Escherichia coli cytR (HTH-type transcriptional repressor CytR)

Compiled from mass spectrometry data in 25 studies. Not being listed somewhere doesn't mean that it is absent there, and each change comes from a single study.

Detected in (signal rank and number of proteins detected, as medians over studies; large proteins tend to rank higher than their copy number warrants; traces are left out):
cultured cells (Escherichia coli with Escherichia virus T7) [no. 920 of 2700 (1 study)]
cultured cells [no. 1200 of 2200 (21 studies, middle half 1100 to 1400)]
biofilm [no. 1500 of 2400 (1 study)]

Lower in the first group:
Escherichia coli K-12 cells; valine added vs no addition, editing-deficient IleRS: 1.5x (n=4)
Escherichia coli W3110 Δrha cells carrying a rhamnose-inducible expression vector, grown in LB; periplasmic hGH production (PhoA signal peptide) vs empty vector: quantified only in empty vector (n=3)
Escherichia coli K-12 MG1655 cells grown in MOPS glucose minimal medium; aerobic vs anaerobic growth, wild type: 1.8x (n=3)